**PF3D7_1245100 – Kinesin-13, putative, Plasmodium falciparum [Q8I4Y0]**

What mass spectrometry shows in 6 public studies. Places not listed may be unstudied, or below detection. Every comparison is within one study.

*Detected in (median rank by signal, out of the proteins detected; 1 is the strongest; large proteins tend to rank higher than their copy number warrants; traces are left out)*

- gametocytes — #740 of 4300 (1 study)
- cultured cells — #1200 of 3800 (2 studies, 910 to 1400)
- stage V gametocytes — #1200 of 2300 (1 study)
- cultured cells (Plasmodium falciparum with Homo sapiens) — #1300 of 2500 (1 study)
- asexual blood stage (Plasmodium falciparum with Homo sapiens) — #2400 of 5900 (1 study)

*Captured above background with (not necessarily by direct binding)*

- streptavidin pull-downs from Plasmodium falciparum 3D7-iGP stage III gametocytes grown in human erythrocytes; SPM3-BirA*-GFP pull-down vs parental control pull-down: 3.9× (n=3)